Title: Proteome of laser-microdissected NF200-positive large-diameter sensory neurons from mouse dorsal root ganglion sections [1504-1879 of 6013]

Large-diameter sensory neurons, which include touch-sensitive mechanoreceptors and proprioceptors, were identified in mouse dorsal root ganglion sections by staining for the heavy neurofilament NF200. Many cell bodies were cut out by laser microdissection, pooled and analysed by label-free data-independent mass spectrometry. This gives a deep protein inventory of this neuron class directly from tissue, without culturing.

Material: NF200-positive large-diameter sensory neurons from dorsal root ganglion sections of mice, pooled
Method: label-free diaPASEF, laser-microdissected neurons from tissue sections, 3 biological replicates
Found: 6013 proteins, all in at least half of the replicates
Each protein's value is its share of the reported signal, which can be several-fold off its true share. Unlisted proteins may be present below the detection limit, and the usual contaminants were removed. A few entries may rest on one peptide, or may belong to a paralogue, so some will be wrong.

SRC kinase signaling inhibitor 1 (Srcin1): 130 ppm; Aspartoacylase (Aspa): 120 ppm; Contactin-1 (Cntn1): 120 ppm; Ubiquitin carboxyl-terminal hydrolase 15 (Usp15): 120 ppm; Apolipoprotein D (Apod): 120 ppm; N-alpha-acetyltransferase 25, NatB auxiliary subunit (Naa25): 120 ppm; Thimet oligopeptidase (Thop1): 120 ppm; Glucose-6-phosphate 1-dehydrogenase X (G6pdx): 120 ppm; Cytosol aminopeptidase (Lap3): 120 ppm.
Translationally-controlled tumor protein (Tpt1): 120 ppm; Fibrillin-1 (Fbn1): 120 ppm; Sorting nexin-12 (Snx12): 120 ppm; NFU1 iron-sulfur cluster scaffold homolog, mitochondrial (Nfu1): 120 ppm; Mitochondrial pyruvate carrier 2 (Mpc2): 120 ppm; 6-phosphogluconolactonase (Pgls): 120 ppm; Synaptogyrin-1 (Syngr1): 120 ppm; Nicotinamide phosphoribosyltransferase (Nampt): 120 ppm; Ankyrin repeat domain-containing protein 17 (Ankrd17): 120 ppm.
Golgi SNAP receptor complex member 1 (Gosr1): 120 ppm; SEC23-interacting protein (Sec23ip): 120 ppm; Translation initiation factor eIF2B subunit delta (Eif2b4): 120 ppm; Protein Niban 1 (Niban1): 120 ppm; Propionyl-CoA carboxylase alpha chain, mitochondrial (Pcca): 120 ppm; Biliverdin reductase A (Blvra): 120 ppm; Serine/threonine-protein kinase PAK 1 (Pak1): 120 ppm; Voltage-gated monoatomic cation channel TMEM109 (Tmem109): 120 ppm; Leucine-rich repeat serine/threonine-protein kinase 1 (Lrrk1/Kiaa0753): 120 ppm.
(3R)-3-hydroxyacyl-CoA dehydrogenase (Hsd17b8): 120 ppm; Epidermal growth factor receptor substrate 15-like 1 (Eps15l1): 120 ppm; Seipin (Bscl2): 120 ppm; Sorting nexin-6 (Snx6): 120 ppm; Protein transport protein Sec61 subunit alpha isoform 1 (Sec61a1): 120 ppm; EPM2A-interacting protein 1 (Epm2aip1): 120 ppm; Mitochondrial fission 1 protein (Fis1): 120 ppm; Phosphoserine aminotransferase (Psat1): 120 ppm; Histone-lysine N-methyltransferase SETD7 (Setd7): 120 ppm.
Catechol O-methyltransferase (Comt): 120 ppm; U6 snRNA-associated Sm-like protein LSm6 (Lsm6): 120 ppm; Lysosomal alpha-glucosidase (Gaa): 120 ppm; Ufm1-specific protease 2 (Ufsp2): 120 ppm; EH domain-containing protein 2 (Ehd2): 120 ppm; Small nuclear ribonucleoprotein Sm D1 (Snrpd1): 120 ppm; Glutathione peroxidase 1 (Gpx1): 120 ppm; Septin-2 (Septin2): 120 ppm; Small COPII coat GTPase SAR1A (Sar1a): 120 ppm.
Mitochondrial import inner membrane translocase subunit TIM50 (Timm50): 120 ppm; Sphingolipid delta(4)-desaturase DES1 (Degs1): 120 ppm; Small ribosomal subunit protein uS5m (Mrps5): 120 ppm; Golgin subfamily A member 5 (Golga5): 120 ppm; CAP-Gly domain-containing linker protein 2 (Clip2): 120 ppm; Trafficking protein particle complex subunit 5 (Trappc5): 120 ppm; D-beta-hydroxybutyrate dehydrogenase, mitochondrial (Bdh1): 120 ppm; Lysosomal acid phosphatase (Acp2): 120 ppm; C-terminal-binding protein 1 (Ctbp1): 120 ppm.
Homeobox-containing protein 1 (Hmbox1): 120 ppm; Ectonucleoside triphosphate diphosphohydrolase 2 (Entpd2): 120 ppm; BRO1 domain-containing protein BROX (Brox): 120 ppm; Lanosterol 14-alpha demethylase (Cyp51a1): 120 ppm; Glutathione S-transferase theta-1 (Gstt1): 120 ppm; Enoyl-[acyl-carrier-protein] reductase, mitochondrial (Mecr): 120 ppm; Calpastatin (Cast): 120 ppm; Dystrophin (Dmd): 120 ppm; DnaJ homolog subfamily A member 3, mitochondrial (Dnaja3): 120 ppm.
Guanine nucleotide-binding protein G(I)/G(S)/G(T) subunit beta-2 (Gnb2): 120 ppm; Protein Dr1 (Dr1): 120 ppm; Integrin beta-1 (Itgb1): 120 ppm; CBP80/20-dependent translation initiation factor (Ctif): 120 ppm; Iron-sulfur cluster assembly 1 homolog, mitochondrial (Isca1): 120 ppm; U5 small nuclear ribonucleoprotein 200 kDa helicase (Snrnp200): 120 ppm; Bcl-2-like protein 13 (Bcl2l13): 120 ppm; Adipocyte plasma membrane-associated protein (Apmap): 120 ppm; BolA-like protein 2 (Bola2): 120 ppm.
Ras-related protein Rab-6A (Rab6a): 120 ppm; Enoyl-CoA delta isomerase 2 (Eci2): 120 ppm; Protein transport protein Sec16A (Sec16a): 120 ppm; Mannosyl-oligosaccharide glucosidase (Mogs): 120 ppm; Golgi autoantigen, golgin subfamily b, macrogolgin 1 (Golgb1): 120 ppm; Ras-related GTP-binding protein C (Rragc): 120 ppm; Ubiquitin carboxyl-terminal hydrolase 7 (Usp7): 120 ppm; Melanoma inhibitory activity protein 2 (Mia2): 120 ppm; cAMP-dependent protein kinase type II-beta regulatory subunit (Prkar2b): 120 ppm.
26S proteasome non-ATPase regulatory subunit 9 (Psmd9): 120 ppm; Diphosphoinositol polyphosphate phosphohydrolase 1 (Nudt3): 120 ppm; Calcium/calmodulin-dependent protein kinase type II subunit alpha (Camk2a): 120 ppm; Histone deacetylase complex subunit SAP18 (Sap18): 120 ppm; Cation-independent mannose-6-phosphate receptor (Igf2r): 120 ppm; Periaxin (Prx): 120 ppm; Delta(3,5)-Delta(2,4)-dienoyl-CoA isomerase, mitochondrial (Ech1): 120 ppm; Monocarboxylate transporter 1 (Slc16a1): 120 ppm; AP-3 complex subunit sigma-2 (Ap3s2): 120 ppm.
BRCA1-associated protein (Brap): 120 ppm; SWI/SNF complex subunit SMARCC2 (Smarcc2): 120 ppm; Lysocardiolipin acyltransferase 1 (Lclat1): 120 ppm; Protein YIPF4 (Yipf4): 120 ppm; AMP deaminase 3 (Ampd3): 120 ppm; [Pyruvate dehydrogenase (acetyl-transferring)] kinase isozyme 3, mitochondrial (Pdk3): 120 ppm; ATP-dependent RNA helicase DDX50 (Ddx50): 120 ppm; U6 snRNA-associated Sm-like protein LSm8 (Lsm8): 120 ppm; Serine/threonine-protein kinase TAO1 (Taok1): 120 ppm.
Hepatoma-derived growth factor-related protein 2 (Hdgfl2): 120 ppm; Kinesin-like protein KIF2A (Kif2a): 120 ppm; Aldehyde dehydrogenase family 3 member A2 (Aldh3a2): 120 ppm; Protein DDI1 homolog 2 (Ddi2): 120 ppm; BLOC-1-related complex subunit 7 (Borcs7): 120 ppm; Protein transport protein Sec24A (Sec24a): 120 ppm; Target of Myb1 membrane trafficking protein (Tom1): 120 ppm; Tumor protein D54 (Tpd52l2): 120 ppm; ArfGAP with dual PH domains 1 (Adap1): 120 ppm.
Bcl-2-associated transcription factor 1 (Bclaf1): 120 ppm; Ribosomal protein S6 kinase alpha-3 (Rps6ka3): 120 ppm; Importin-5 (Ipo5): 110 ppm; Embigin (Emb): 110 ppm; Ankyrin-1 (Ank1): 110 ppm; Trafficking protein particle complex subunit 4 (Trappc4): 110 ppm; Gamma-aminobutyric acid receptor-associated protein-like 2 (Gabarapl2): 110 ppm; Golgin subfamily A member 2 (Golga2): 110 ppm; Conserved oligomeric Golgi complex subunit 3 (Cog3): 110 ppm.
Numb-like protein (Numbl): 110 ppm; Cell division control protein 42 homolog (Cdc42): 110 ppm; Protein canopy homolog 3 (Cnpy3): 110 ppm; Ras-related protein Rab-4A (Rab4a): 110 ppm; Large ribosomal subunit protein bL9m (Mrpl9): 110 ppm; Charged multivesicular body protein 3 (Chmp3): 110 ppm; Atlastin-3 (Atl3): 110 ppm; Actin-binding protein WASF2 (Wasf2): 110 ppm; Bifunctional coenzyme A synthase (Coasy): 110 ppm.
Clusterin (Clu): 110 ppm; Isoaspartyl peptidase/L-asparaginase (Asrgl1): 110 ppm; Glutathione reductase, mitochondrial (Gsr): 110 ppm; GTP-binding protein REM 2 (Rem2): 110 ppm; Nuclear protein MDM1 (Mdm1): 110 ppm; Striatin (Strn): 110 ppm; Barrier-to-autointegration factor (Banf1): 110 ppm; Protein FAM162A (Fam162a): 110 ppm; Stromal interaction molecule 1 (Stim1): 110 ppm.
Small ribosomal subunit protein mS23 (Mrps23): 110 ppm; MICOS complex subunit MIC13 (Micos13): 110 ppm; Metaxin-1 (Mtx1): 110 ppm; Emerin (Emd): 110 ppm; Polypyrimidine tract-binding protein 1 (Ptbp1): 110 ppm; Cysteine desulfurase (Nfs1): 110 ppm; Pre-mRNA-processing factor 17 (Cdc40): 110 ppm; Heterochromatin protein 1-binding protein 3 (Hp1bp3): 110 ppm; Deoxynucleoside triphosphate triphosphohydrolase SAMHD1 (Samhd1): 110 ppm.
Membrane-associated phosphatidylinositol transfer protein 2 (Pitpnm2): 110 ppm; Synaptogyrin-3 (Syngr3): 110 ppm; Alpha-aminoadipic semialdehyde dehydrogenase (Aldh7a1): 110 ppm; Serine/threonine-protein phosphatase PP1-beta catalytic subunit (Ppp1cb): 110 ppm; Enoyl-CoA delta isomerase 1, mitochondrial (Eci1): 110 ppm; Guanylate kinase (Guk1): 110 ppm; Nuclear receptor coactivator 5 (Ncoa5): 110 ppm; NADPH--cytochrome P450 reductase (Por): 110 ppm; Vacuolar protein sorting-associated protein 52 homolog (Vps52): 110 ppm.
Charged multivesicular body protein 2b (Chmp2b): 110 ppm; ERI1 exoribonuclease 3 (Eri3): 110 ppm; Far upstream element (FUSE) binding protein 3 (Fubp3): 110 ppm; Histone H2B type 3-B (H2bc26/H2bu2): 110 ppm; Uncharacterized protein KIAA0513 (Kiaa0513): 110 ppm; Centromere protein V (Cenpv): 110 ppm; Nucleosome assembly protein 1-like 1 (Nap1l1): 110 ppm; Histone H2A.Z (H2az1/H2az2): 110 ppm; Developmentally-regulated GTP-binding protein 2 (Drg2): 110 ppm.
Arf-GAP domain and FG repeat-containing protein 1 (Agfg1): 110 ppm; N-alpha-acetyltransferase 50 (Naa50): 110 ppm; ATP-dependent RNA helicase DDX42 (Ddx42): 110 ppm; FAS-associated factor 1 (Faf1): 110 ppm; Coatomer subunit epsilon (Cope): 110 ppm; Rho guanine nucleotide exchange factor 7 (Arhgef7): 110 ppm; ER membrane protein complex subunit 6 (Emc6): 110 ppm; BLOC-1-related complex subunit 6 (Borcs6): 110 ppm; Cell cycle and apoptosis regulator protein 2 (Ccar2): 110 ppm.
Prenylated Rab acceptor protein 1 (Rabac1): 110 ppm; Mitofusin-2 (Mfn2): 110 ppm; Small ribosomal subunit protein mS34 (Mrps34): 110 ppm; 5'(3')-deoxyribonucleotidase, cytosolic type (Nt5c): 110 ppm; Endoplasmic reticulum lectin 1 (Erlec1): 110 ppm; H-2 class I histocompatibility antigen, K-B alpha chain (H2-K1): 110 ppm; Regulator of chromosome condensation (Rcc1): 110 ppm; Vitamin K epoxide reductase complex subunit 1 (Vkorc1): 110 ppm; [F-actin]-monooxygenase MICAL1 (Mical1): 110 ppm.
Golgin subfamily A member 1 (Golga1): 110 ppm; TP53-binding protein 1 (Tp53bp1): 110 ppm; Sideroflexin-5 (Sfxn5): 110 ppm; Alpha-ketoglutarate dehydrogenase component 4 (Kgd4): 110 ppm; Mannosyl-oligosaccharide 1,2-alpha-mannosidase IB (Man1a2): 110 ppm; 26S proteasome non-ATPase regulatory subunit 7 (Psmd7): 110 ppm; Ubiquitin-conjugating enzyme E2 J1 (Ube2j1): 110 ppm; Beta-enolase (Eno3): 110 ppm; Alcohol dehydrogenase class-3 (Adh5): 110 ppm.
Diacylglycerol kinase epsilon (Dgke): 110 ppm; Long-chain-fatty-acid--CoA ligase 1 (Acsl1): 110 ppm; Serine/arginine-rich splicing factor 10 (Srsf10): 110 ppm; Transcription factor HIVEP2 (Hivep2): 110 ppm; Tumor susceptibility gene 101 protein (Tsg101): 110 ppm; RNA 3'-terminal phosphate cyclase (RtcA): 110 ppm; Cleavage stimulation factor subunit 2 (Cstf2): 110 ppm; Huntingtin-interacting protein K (Hypk): 110 ppm; Peptidyl-prolyl cis-trans isomerase NIMA-interacting 1 (Pin1): 110 ppm.
ATP-binding cassette sub-family D member 3 (Abcd3): 110 ppm; Protein PRRC2A (Prrc2a): 110 ppm; Galectin-8 (Lgals8): 110 ppm; Small COPII coat GTPase SAR1B (Sar1b): 110 ppm; Acetoacetyl-CoA synthetase (Aacs): 110 ppm; Hippocalcin-like protein 1 (Hpcal1): 110 ppm; Amyloid-beta A4 precursor protein-binding family A member 1 (Apba1): 110 ppm; Beta-2-syntrophin (Sntb2): 110 ppm; Fumarylacetoacetase (Fah): 110 ppm.
Vacuolar protein sorting-associated protein 53 homolog (Vps53): 110 ppm; Phosphatidylethanolamine-binding protein 2 (Pbp2): 110 ppm, found in 2 of 3; Endoplasmic reticulum transmembrane helix translocase (Atp13a1): 110 ppm; Serine/threonine-protein phosphatase 6 regulatory ankyrin repeat subunit C (Ankrd52): 110 ppm; Cytoplasmic polyadenylation element-binding protein 1 (Cpeb1): 110 ppm; Myeloid-derived growth factor (Mydgf): 110 ppm; Transmembrane protein 33 (Tmem33): 110 ppm; Translation initiation factor eIF2B subunit epsilon (Eif2b5): 110 ppm; Insulin-degrading enzyme (Ide): 110 ppm.
Protein enabled homolog (Enah): 110 ppm; Myb-binding protein 1A (Mybbp1a): 110 ppm; E3 UFM1-protein ligase 1 (Ufl1): 100 ppm; Exportin-1 (Xpo1): 100 ppm; Fibronectin (Fn1): 100 ppm; PC4 and SFRS1-interacting protein (Psip1): 100 ppm; Sulfiredoxin-1 (Srxn1): 100 ppm; Protein O-GlcNAcase (Oga): 100 ppm; Adenylate kinase isoenzyme 5 (Ak5): 100 ppm.
Conserved oligomeric Golgi complex subunit 8 (Cog8): 100 ppm; Glycine amidinotransferase, mitochondrial (Gatm): 100 ppm; Activator of 90 kDa heat shock protein ATPase homolog 2 (Ahsa2): 100 ppm; Actin-related protein 2/3 complex subunit 1B (Arpc1b): 100 ppm; Ubiquitin conjugation factor E4 B (Ube4b): 100 ppm; Vacuolar protein sorting-associated protein 51 homolog (Vps51): 100 ppm; Large ribosomal subunit protein mL62 (Mrpl58): 100 ppm; Nucleoprotein TPR (Tpr): 100 ppm; Signal peptidase complex catalytic subunit SEC11A (Sec11a): 100 ppm.
VIP36-like protein (Lman2l): 100 ppm; Serine/threonine-protein kinase DCLK2 (Dclk2): 100 ppm; Pre-mRNA-processing-splicing factor 8 (Prpf8): 100 ppm; Vacuolar ATPase assembly integral membrane protein Vma21 (Vma21): 100 ppm; THO complex subunit 4 (Alyref): 100 ppm; Septin-5 (Septin5): 100 ppm; Biogenesis of lysosome-related organelles complex 1 subunit 2 (Bloc1s2): 100 ppm; Hsp70-binding protein 1 (Hspbp1): 100 ppm; Propionyl-CoA carboxylase beta chain, mitochondrial (Pccb): 100 ppm.
Nidogen-2 (Nid2): 100 ppm; Spermatogenesis-defective protein 39 homolog (Vipas39): 100 ppm; Solute carrier family 25 member 33 (Slc25a33/Slc25a36): 100 ppm; Pre-mRNA-splicing factor RBM22 (Rbm22): 100 ppm; Vesicle transport through interaction with t-SNAREs homolog 1A (Vti1a): 100 ppm; Sec1 family domain-containing protein 2 (Scfd2): 100 ppm; Dymeclin (Dym): 100 ppm; BET1-like protein (Bet1l): 100 ppm; NADH dehydrogenase [ubiquinone] 1 alpha subcomplex assembly factor 4 (Ndufaf4): 100 ppm.
Phosphatidylinositol 5-phosphate 4-kinase type-2 alpha (Pip4k2a): 100 ppm; SUMO-conjugating enzyme UBC9 (Ube2i): 100 ppm; Transcription elongation factor A protein 1 (Tcea1): 100 ppm; ATP synthase mitochondrial F1 complex assembly factor 1 (Atpaf1): 100 ppm; Calmegin (Clgn): 100 ppm; S phase cyclin A-associated protein in the ER (Scaper): 100 ppm; Choline/ethanolaminephosphotransferase 1 (Cept1): 100 ppm; DBIRD complex subunit ZNF326 (Znf326): 100 ppm; Ubiquitin conjugation factor E4 A (Ube4a): 100 ppm.
3-ketoacyl-CoA thiolase A, peroxisomal (Acaa1a): 100 ppm; Oxaloacetate tautomerase Fahd2a, mitochondrial (Fahd2a): 100 ppm; Peptidyl-prolyl cis-trans isomerase FKBP9 (Fkbp9): 100 ppm; FACT complex subunit SSRP1 (Ssrp1): 100 ppm; RNA-binding protein with serine-rich domain 1 (Rnps1): 100 ppm; Unconventional myosin-Ie (Myo1e): 100 ppm; Cysteine and histidine-rich domain-containing protein 1 (Chordc1): 100 ppm; Radixin (Rdx): 100 ppm; Cleavage and polyadenylation specificity factor subunit 7 (Cpsf7): 100 ppm.
Vacuolar protein sorting-associated protein 4B (Vps4b): 100 ppm; COP9 signalosome complex subunit 2 (Cops2): 100 ppm; Guanine nucleotide-binding protein-like 1 (Gnl1): 100 ppm; Ubiquinone biosynthesis protein COQ9, mitochondrial (Coq9): 100 ppm; Serpin H1 (Serpinh1): 100 ppm; Tubulin polyglutamylase TTLL7 (Ttll7): 100 ppm; Core-binding factor subunit beta (Cbfb): 100 ppm; Mitoguardin 2 (Miga2): 100 ppm; Collagen alpha-1(XIV) chain (Col14a1): 100 ppm.
Hepatic and glial cell adhesion molecule (Hepacam): 100 ppm; Golgi-specific brefeldin A-resistance guanine nucleotide exchange factor 1 (Gbf1): 100 ppm; NF-kappa-B-repressing factor (Nkrf): 100 ppm; Leukotriene A-4 hydrolase (Lta4h): 99 ppm; ATP-binding cassette sub-family F member 2 (Abcf2): 99 ppm; Mitochondrial-processing peptidase subunit alpha (Pmpca): 99 ppm; Alpha-1-syntrophin (Snta1): 99 ppm; ERO1-like protein alpha (Ero1a): 99 ppm; Dual specificity mitogen-activated protein kinase kinase 4 (Map2k4): 99 ppm.
Double-stranded RNA-binding protein Staufen homolog 2 (Stau2): 99 ppm; DNA fragmentation factor subunit alpha (Dffa): 99 ppm; Endoribonuclease LACTB2 (Lactb2): 99 ppm; Leucine-rich repeat-containing protein 47 (Lrrc47): 99 ppm; Palmdelphin (Palmd): 99 ppm; N-acetyl-D-glucosamine kinase (Nagk): 99 ppm; Protein GPR107 (Gpr107): 99 ppm; H/ACA ribonucleoprotein complex subunit DKC1 (Dkc1): 98 ppm; Metaxin-2 (Mtx2): 98 ppm.
MYG1 exonuclease (Myg1): 98 ppm; Pterin-4-alpha-carbinolamine dehydratase (Pcbd1): 98 ppm; Double-stranded RNA-binding protein Staufen homolog 1 (Stau1): 98 ppm; Eukaryotic peptide chain release factor GTP-binding subunit ERF3A (Gspt1): 98 ppm; T-complex protein 11-like protein 1 (Tcp11l1): 98 ppm; U4/U6 small nuclear ribonucleoprotein Prp3 (Prpf3): 98 ppm; KH domain-containing, RNA-binding, signal transduction-associated protein 3 (Khdrbs3): 98 ppm; Soluble lamin-associated protein of 75 kDa (Fam169a): 98 ppm; SNW domain-containing protein 1 (Snw1): 98 ppm.
Antigen peptide transporter 2 (Tap2): 98 ppm; Serine/threonine-protein kinase mTOR (Mtor): 98 ppm; 5'-AMP-activated protein kinase subunit beta-2 (Prkab2): 98 ppm; Amyloid-beta precursor protein (App): 98 ppm; Coiled-coil domain-containing protein 91 (Ccdc91): 98 ppm; cGMP-dependent protein kinase 1 (Prkg1): 97 ppm; V-type proton ATPase subunit C 1 (Atp6v1c1): 97 ppm; ADP-ribosylation factor GTPase-activating protein 2 (Arfgap2): 97 ppm; Phosphatidylinositol 4-phosphate 5-kinase type-1 gamma (Pip5k1c): 97 ppm.
Peptidyl-prolyl cis-trans isomerase FKBP5 (Fkbp5): 97 ppm; Acyl-protein thioesterase 1 (Lypla1): 97 ppm; 3'(2'),5'-bisphosphate nucleotidase 1 (Bpnt1): 97 ppm; EH domain-containing protein 4 (Ehd4): 97 ppm; FAST kinase domain-containing protein 4 (Tbrg4): 97 ppm; Ubiquitin-like-conjugating enzyme ATG3 (Atg3): 97 ppm; 14 kDa phosphohistidine phosphatase (Phpt1): 97 ppm; Probable leucine--tRNA ligase, mitochondrial (Lars2): 96 ppm; Mast cell carboxypeptidase A (Cpa3): 96 ppm.
Dynactin subunit 4 (Dctn4): 96 ppm; Vesicle-associated membrane protein 7 (Vamp7): 96 ppm; Calretinin (Calb2): 96 ppm; Calcium-binding protein 39 (Cab39): 96 ppm; CDP-diacylglycerol--glycerol-3-phosphate 3-phosphatidyltransferase, mitochondrial (Pgs1): 96 ppm; Citramalyl-CoA lyase, mitochondrial (Clybl): 96 ppm; Acylamino-acid-releasing enzyme (Apeh): 96 ppm; RNA helicase (Ddx23): 96 ppm; Translocon-associated protein subunit gamma (Ssr3): 96 ppm.
NEDD8-activating enzyme E1 catalytic subunit (Uba3): 96 ppm; GTPase KRas (Kras): 95 ppm; Treacle protein (Tcof1): 95 ppm; ADP-ribosylation factor-like protein 1 (Arl1): 95 ppm; Papilin (Papln): 95 ppm; Estradiol 17-beta-dehydrogenase 11 (Hsd17b11): 95 ppm; m7GpppX diphosphatase (Dcps): 95 ppm; Ribosome quality control complex subunit NEMF (Nemf): 95 ppm; Tumor protein D52 (Tpd52): 95 ppm.
SEC14-like protein 2 (Sec14l2): 95 ppm; SPRY domain-containing protein 7 (Spryd7): 95 ppm; Synapsin-1 (Syn1): 94 ppm; ATP-binding cassette sub-family C member 5 (Abcc5): 94 ppm; DmX-like protein 2 (Dmxl2): 94 ppm; Conserved oligomeric Golgi complex subunit 2 (Cog2): 94 ppm; Carboxypeptidase E (Cpe): 94 ppm; E3 ubiquitin-protein ligase RNF126 (Rnf126): 94 ppm; Junction plakoglobin (Jup): 94 ppm.
Zinc finger FYVE domain-containing protein (Zfyve9): 94 ppm; RNA-binding protein 25 (Rbm25): 94 ppm; ER membrane protein complex subunit 10 (Emc10): 94 ppm; Trafficking protein particle complex subunit 6B (Trappc6b): 94 ppm; Myosin-14 (Myh14): 94 ppm; Adrenodoxin, mitochondrial (Fdx1): 94 ppm; Mannose-1-phosphate guanylyltransferase catalytic subunit beta (Gmppb): 94 ppm; Scaffold attachment factor B1 (Safb): 94 ppm; Acyl-protein thioesterase 2 (Lypla2): 94 ppm.
Diacylglycerol kinase eta (Dgkh): 94 ppm; Partner of Y14 and mago (Pym1): 94 ppm; Ubiquitin carboxyl-terminal hydrolase 10 (Usp10): 94 ppm; Zinc finger matrin-type protein 2 (Zmat2): 94 ppm; GTP-binding protein Rheb (Rheb): 94 ppm; U2 snRNP-associated SURP motif-containing protein (U2surp): 94 ppm; Phosphomannomutase 1 (Pmm1): 94 ppm; BUB3-interacting and GLEBS motif-containing protein ZNF207 (Znf207): 94 ppm; Retinol dehydrogenase 11 (Rdh11): 94 ppm.
Carboxylesterase 1C (Ces1c): 94 ppm; ATP-binding cassette sub-family F member 3 (Abcf3): 94 ppm; Contactin-associated protein 1 (Cntnap1): 93 ppm; Adenylosuccinate synthetase isozyme 2 (Adss2): 93 ppm; Tyrosine-protein phosphatase non-receptor type 11 (Ptpn11): 93 ppm; Nuclear pore complex protein Nup214 (Nup214): 93 ppm; WASH complex subunit 1 (Washc1): 93 ppm.